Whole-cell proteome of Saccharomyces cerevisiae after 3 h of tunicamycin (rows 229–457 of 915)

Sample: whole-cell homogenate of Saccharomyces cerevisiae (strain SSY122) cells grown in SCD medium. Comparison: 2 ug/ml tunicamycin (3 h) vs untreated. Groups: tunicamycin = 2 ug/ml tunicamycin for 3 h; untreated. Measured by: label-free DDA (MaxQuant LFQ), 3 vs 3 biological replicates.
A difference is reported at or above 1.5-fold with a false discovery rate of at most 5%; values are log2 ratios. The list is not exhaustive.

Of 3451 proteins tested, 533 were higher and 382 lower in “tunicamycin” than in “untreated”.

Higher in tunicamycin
symbol	protein	log2 fold change	consistent replicates
HMX1	Heme-binding protein HMX1	+2.5	3/3
STF1	F(1)-ATPase inhibitor STF1, mitochondrial	+2.5	3/3
COS1/YIR043C	Protein COS1	+2.4	3/3
SHE4	SWI5-dependent HO expression protein 4	+2.4	3/3
ORM2	Protein ORM2	+2.4	3/3
CRH1	Congo red hypersensitive protein 1	+2.4	3/3
PMT3	Dolichyl-phosphate-mannose--protein mannosyltransferase 3	+2.4	3/3
KAR2	Endoplasmic reticulum chaperone BiP	+2.4	3/3
YNR065C	Uncharacterized membrane glycoprotein YNR065C	+2.3	3/3
PRM8	Pheromone-regulated membrane protein 8	+2.3	3/3
ATG19	Autophagy-related protein 19	+2.3	3/3
TY2B-DR1	Transposon Ty2-DR1 Gag-Pol polyprotein	+2.3	3/3
VTC3	Vacuolar transporter chaperone 3 complex subunit 3	+2.3	3/3
HSP12	12 kDa heat shock protein	+2.3	3/3
OM45	Mitochondrial outer membrane protein OM45	+2.3	3/3
GID7	GID complex subunit 7	+2.2	3/3
BAR1	Barrierpepsin	+2.2	3/3
YLR126C	Putative glutamine amidotransferase YLR126C	+2.2	3/3
SDS24	Protein SDS24	+2.2	3/3
YJR096W	Uncharacterized oxidoreductase YJR096W	+2.2	3/3
YNL208W	Uncharacterized protein YNL208W	+2.2	3/3
PPN2	Zinc-dependent endopolyphosphatase	+2.2	3/3
PET54	Protein PET54	+2.2	3/3
ECM21	Protein ECM21	+2.2	3/3
YDR262W	FAS1 domain-containing protein YDR262W	+2.2	3/3
CPR2	Peptidyl-prolyl cis-trans isomerase B	+2.1	3/3
ALD2	Aldehyde dehydrogenase [NAD(P)+] 1	+2.1	3/3
GUT2	Glycerol-3-phosphate dehydrogenase, mitochondrial	+2.1	3/3
COQ6	Ubiquinone biosynthesis monooxygenase COQ6, mitochondrial	+2.1	3/3
RAV1	Regulator of V-ATPase in vacuolar membrane protein 1	+2.1	3/3
UGA1	4-aminobutyrate aminotransferase	+2.0	3/3
PDI1	Protein disulfide-isomerase	+2.0	3/3
TMA17	Translation machinery-associated protein 17	+2.0	3/3
EUG1	Protein disulfide-isomerase EUG1	+2.0	3/3
POF1	Nicotinamide mononucleotide adenylyltransferase	+2.0	3/3
PBI2	Protease B inhibitor 2	+2.0	3/3
YMR315W	Uncharacterized protein YMR315W	+2.0	3/3
OCH1	Initiation-specific alpha-1,6-mannosyltransferase	+2.0	3/3
SDH6	Succinate dehydrogenase assembly factor 1, mitochondrial	+2.0	3/3
PRX1	Peroxiredoxin PRX1, mitochondrial	+2.0	3/3
NTH1	Cytosolic neutral trehalase	+2.0	3/3
LCL2	Long chronological lifespan protein 2	+2.0	3/3
YOR1	Oligomycin resistance ATP-dependent permease YOR1	+1.9	3/3
YLR345W	Putative 6-phosphofructo-2-kinase/fructose-2,6-bisphosphatase YLR345W	+1.9	3/3
LSC2	Succinate--CoA ligase [ADP-forming] subunit beta, mitochondrial	+1.9	3/3
TOS1	Probable circularly permuted 1,3-beta-glucanase TOS1	+1.9	3/3
YOS9	Protein OS-9 homolog	+1.9	3/3
MPD1	Protein disulfide-isomerase MPD1	+1.8	3/3
GFA1	Glutamine--fructose-6-phosphate aminotransferase [isomerizing]	+1.8	3/3
DFR1	Dihydrofolate reductase	+1.8	3/3
MNR2	Manganese resistance protein MNR2	+1.8	3/3
ENO1	Enolase 1	+1.8	3/3
YSC83	UPF0744 protein YSC83	+1.8	3/3
YOR020W-A	Uncharacterized protein YOR020W-A	+1.8	3/3
ROY1	Non-SCF-type F-box protein ROY1	+1.7	3/3
PIN3	[PSI+] inducibility protein 3	+1.7	3/3
RCN2	Regulator of calcineurin 2	+1.7	3/3
DFG5	Mannan endo-1,6-alpha-mannosidase DFG5	+1.7	3/3
TSA1	Peroxiredoxin TSA1	+1.7	3/3
PPM1	Leucine carboxyl methyltransferase 1	+1.7	3/3
YIP3	Prenylated Rab acceptor 1	+1.7	3/3
TY2A-C	Transposon Ty2-C Gag polyprotein	+1.7	3/3
GRE3	NADPH-dependent aldose reductase GRE3	+1.7	3/3
KTR1	Alpha-1,2 mannosyltransferase KTR1	+1.7	3/3
PNC1	Nicotinamidase	+1.6	3/3
OPY2	Protein OPY2	+1.6	3/3
CHS7	Chitin synthase export chaperone	+1.6	3/3
MAG1	DNA-3-methyladenine glycosylase	+1.6	3/3
SNX4	Sorting nexin-4	+1.6	3/3
HRD3	ERAD-associated E3 ubiquitin-protein ligase component HRD3	+1.6	3/3
YBL029C-A	UPF0768 protein YBL029C-A	+1.6	3/3
GOR1	Glyoxylate reductase 1	+1.6	3/3
MET17	Homocysteine/cysteine synthase	+1.6	3/3
ASK10	Activator of SKN7 protein 10	+1.6	3/3
NUS1	Dehydrodolichyl diphosphate synthase complex subunit NUS1	+1.6	3/3
SLT2	Mitogen-activated protein kinase SLT2/MPK1	+1.6	3/3
SIM1	Probable secreted beta-glucosidase SIM1	+1.6	3/3
MET14	Adenylyl-sulfate kinase	+1.6	3/3
LDH1	Lipid droplet hydrolase 1	+1.5	3/3
TOH1	Probable circularly permuted 1,3-beta-glucanase YJL171C	+1.5	3/3

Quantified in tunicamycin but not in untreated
gene	protein name	replicates detected
BCH2	Protein BCH2	3/3
YSP3	Subtilisin-like protease 3	3/3
DOG1	2-deoxyglucose-6-phosphate phosphatase 1	3/3
NUR1	Nuclear rim protein 1	3/3
INP51	Phosphatidylinositol 4,5-bisphosphate 5-phosphatase INP51	3/3
YIL001W	Ankyrin repeat-containing protein YIL001W	3/3
LAM5	Membrane-anchored lipid-binding protein LAM5	3/3
PKP1	[Pyruvate dehydrogenase (acetyl-transferring)] kinase 1, mitochondrial	3/3
TY2B-OR2	Transposon Ty2-OR2 Gag-Pol polyprotein	3/3
AAR2	A1 cistron-splicing factor AAR2	3/3
LDB19	Protein LDB19	3/3
FMS1	Polyamine oxidase FMS1	3/3
MET3	Sulfate adenylyltransferase	3/3
SLM5	Asparagine--tRNA ligase, mitochondrial	3/3
ESC2	Protein ESC2	3/3
PTP2	Tyrosine-protein phosphatase 2	3/3
ATG3	Autophagy-related protein 3	3/3
HSU1	Homocysteine/cysteine synthase	3/3
SPS19	Peroxisomal 2,4-dienoyl-CoA reductase SPS19 [(3E)-enoyl-CoA-producing]	3/3
ECM27	Protein ECM27	3/3
YLR149C	Uncharacterized protein YLR149C	3/3
TRE2	Putative zinc metalloprotease TRE2	3/3
COS7	Protein COS7	3/3
MRS2	Magnesium transporter MRS2, mitochondrial	3/3
PPG1	Serine/threonine-protein phosphatase PP2A-like PPG1	3/3
PDC5	Pyruvate decarboxylase isozyme 2	3/3
RAV2	Regulator of V-ATPase in vacuolar membrane protein 2	3/3
PRM5	Pheromone-regulated membrane protein 5	3/3
CUP2	Transcriptional activator protein CUP2	3/3
AXL1	Putative protease AXL1	3/3
VPS62	Vacuolar protein sorting-associated protein 62	3/3
ATE1	Arginyl-tRNA--protein transferase 1	3/3
YLR352W	F-box protein YLR352W	3/3
VAC7	Vacuolar segregation protein 7	3/3
JIP4	Uncharacterized protein JIP4	3/3
FAR3	Factor arrest protein 3	3/3
FOX2	Peroxisomal hydratase-dehydrogenase-epimerase	3/3
SLM2	Phosphatidylinositol 4,5-bisphosphate-binding protein SLM2	3/3
YPT53	GTP-binding protein YPT53	3/3
CYC2	Cytochrome c mitochondrial import factor CYC2	3/3
VPS8	Vacuolar protein sorting-associated protein 8	3/3
PET8	Putative mitochondrial carrier protein PET8	3/3
YOL159C-A	Uncharacterized protein YOL159C-A	3/3
CCE1	Cruciform cutting endonuclease 1, mitochondrial	3/3
ATG1	Serine/threonine-protein kinase ATG1	3/3
CTS2	Sporulation-specific chitinase 2	3/3
MON1	Vacuolar fusion protein MON1	3/3
KCH1	Low affinity K(+) transporter 1	3/3
FMP40	Protein adenylyltransferase SelO, mitochondrial	3/3
ARA2	D-arabinose 1-dehydrogenase	3/3
UBP5	Ubiquitin carboxyl-terminal hydrolase 5	3/3
TDA5	Uncharacterized oxidoreductase TDA5	3/3
YOR022C	Probable phospholipase YOR022C, mitochondrial	3/3
MTM1	Mitochondrial carrier protein MTM1	3/3
CRD1	Cardiolipin synthase (CMP-forming)	3/3
SOL4	6-phosphogluconolactonase 4	3/3
RMD5	E3 ubiquitin-protein ligase RMD5	3/3
KIC1	Serine/threonine-protein kinase KIC1	3/3
PSD2	Phosphatidylserine decarboxylase proenzyme 2	3/3
YHC1	U1 small nuclear ribonucleoprotein C	3/3
UBX6	UBX domain-containing protein 6	3/3
ATG26	Sterol 3-beta-glucosyltransferase	3/3
TCM62	Mitochondrial chaperone TCM62	3/3
ICT1	1-acylglycerol-3-phosphate O-acyltransferase ICT1	3/3
TDA11	Topoisomerase I damage affected protein 11	3/3
PFK26	6-phosphofructo-2-kinase 1	3/3
PRM4	Pheromone-regulated membrane protein 4	3/3
SNG1	Nitrosoguanidine resistance protein SNG1	3/3
NSE4	Non-structural maintenance of chromosome element 4	3/3
YDR541C	Putative uncharacterized oxidoreductase YDR541C	3/3

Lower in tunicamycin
gene	description	log2 fold change	consistent replicates
ARG3	Ornithine carbamoyltransferase	-1.2	3/3
WHI4	Protein WHI4	-1.2	2/2
SUR7	Protein SUR7	-1.2	2/2
MRS6	Rab proteins geranylgeranyltransferase component A	-1.2	3/3
NOG1	Nucleolar GTP-binding protein 1	-1.2	3/3
GAP1	General amino-acid permease GAP1	-1.1	3/3
HNT1	Adenosine 5'-monophosphoramidase HNT1	-1.1	3/3
POP1	Ribonucleases P/MRP protein subunit POP1	-1.1	3/3
HCA4	ATP-dependent RNA helicase HCA4	-1.1	3/3
FTR1	Plasma membrane iron permease	-1.1	3/3
DPH2	2-(3-amino-3-carboxypropyl)histidine synthase subunit 2	-1.1	3/3
TY1B-PR1	Transposon Ty1-PR1 Gag-Pol polyprotein	-1.1	3/3
ECM1	Shuttling pre-60S factor ECM1	-1.1	3/3
UTP11	U3 small nucleolar RNA-associated protein 11	-1.1	3/3
ERG1	Squalene epoxidase ERG1	-1.1	3/3
BUD23	18S rRNA (guanine(1575)-N(7))-methyltransferase	-1.1	3/3
ARX1	Probable metalloprotease ARX1	-1.1	3/3
LYS20	Homocitrate synthase, cytosolic isozyme	-1.1	3/3
TAT1	Valine/tyrosine/tryptophan amino-acid permease 1	-1.1	3/3
UTP14	U3 small nucleolar RNA-associated protein 14	-1.1	3/3
RMT2	Protein arginine N-methyltransferase 2	-1.0	3/3
BMT6	25S rRNA (uridine(2843)-N(3))-methyltransferase	-1.0	3/3
ISU1	Iron sulfur cluster assembly protein 1, mitochondrial	-1.0	3/3
TY1B-MR1	Transposon Ty1-MR1 Gag-Pol polyprotein	-1.0	3/3
APT2	Adenine phosphoribosyltransferase 2	-1.0	3/3
TRM732	tRNA (32-2'-O)-methyltransferase regulator TRM732	-1.0	3/3
POC4	Proteasome chaperone 4	-1.0	2/2
YCR087C-A	UPF0743 protein YCR087C-A	-1.0	3/3
RPL22B	Large ribosomal subunit protein eL22B	-1.0	3/3
SIT1	Siderophore iron transporter 1	-1.0	3/3
BUD22	Bud site selection protein 22	-1.0	3/3
MAK16	Protein MAK16	-1.0	3/3
DUS3	tRNA-dihydrouridine(47) synthase [NAD(P)(+)]	-1.0	3/3
FYV7	rRNA-processing protein FYV7	-1.0	2/2
CIC1	Proteasome-interacting protein CIC1	-1.0	3/3
NOP13	Nucleolar protein 13	-1.0	3/3
NOP53	Ribosome biogenesis protein NOP53	-1.0	3/3
RPS11B/RPS11A	Small ribosomal subunit protein uS17B	-1.0	3/3
BMS1	Ribosome biogenesis protein BMS1	-1.0	3/3
HXT2	High-affinity glucose transporter HXT2	-0.9	3/3
NOB1	20S-pre-rRNA D-site endonuclease NOB1	-0.9	3/3
HPT1	Hypoxanthine-guanine phosphoribosyltransferase	-0.9	3/3
SRO9	RNA-binding protein SRO9	-0.9	3/3
NUG1	Nuclear GTP-binding protein NUG1	-0.9	3/3
RPS0B	Small ribosomal subunit protein uS2B	-0.9	3/3
ARG1	Argininosuccinate synthase	-0.9	3/3
SPB1	27S pre-rRNA (guanosine(2922)-2'-O)-methyltransferase	-0.9	3/3
UTR2	Congo red hypersensitive protein 2	-0.9	3/3
NOP15	Ribosome biogenesis protein 15	-0.9	3/3
MAE1	NAD-dependent malic enzyme, mitochondrial	-0.9	3/3
FAL1	ATP-dependent RNA helicase FAL1	-0.9	3/3
NOP7	Pescadillo homolog	-0.9	3/3
RTT10	tRNA (34-2'-O)-methyltransferase regulator RTT10	-0.9	3/3
HIS4	Histidine biosynthesis trifunctional protein	-0.9	3/3
RRS1	Regulator of ribosome biosynthesis	-0.9	3/3
ESF2	Pre-rRNA-processing protein ESF2	-0.9	3/3
FRE1	Ferric/cupric reductase transmembrane component 1	-0.9	3/3
NOP12	Nucleolar protein 12	-0.9	3/3
UTP23	rRNA-processing protein UTP23	-0.9	3/3
NOP14	Nucleolar complex protein 14	-0.9	3/3
DAS2	Putative uridine kinase DAS2	-0.9	3/3
RPL5	Large ribosomal subunit protein uL18	-0.9	3/3
RPA49	DNA-directed RNA polymerase I subunit RPA49	-0.9	3/3
GNP1	High-affinity glutamine permease	-0.9	3/3
UTP6	U3 small nucleolar RNA-associated protein 6	-0.9	3/3
TRM11	tRNA (guanine(10)-N(2))-methyltransferase	-0.9	3/3
RPA135	DNA-directed RNA polymerase I subunit RPA135	-0.9	3/3
SAE2	DNA endonuclease SAE2	-0.9	3/3
UTP30	Ribosome biogenesis protein UTP30	-0.9	3/3
ASC1	Small ribosomal subunit protein RACK1	-0.8	3/3
TMA46	Translation machinery-associated protein 46	-0.8	3/3
GUA1	GMP synthase [glutamine-hydrolyzing]	-0.8	3/3
NSR1	Nuclear localization sequence-binding protein	-0.8	3/3
RPP1	Ribonuclease P/MRP protein subunit RPP1	-0.8	3/3
YCR016W	Uncharacterized protein YCR016W	-0.8	3/3
DRS1	ATP-dependent RNA helicase DRS1	-0.8	3/3
EFG1	rRNA-processing protein EFG1	-0.8	3/3
RPP1B	Large ribosomal subunit protein P1B	-0.8	3/3
YHB1	Flavohemoprotein	-0.8	3/3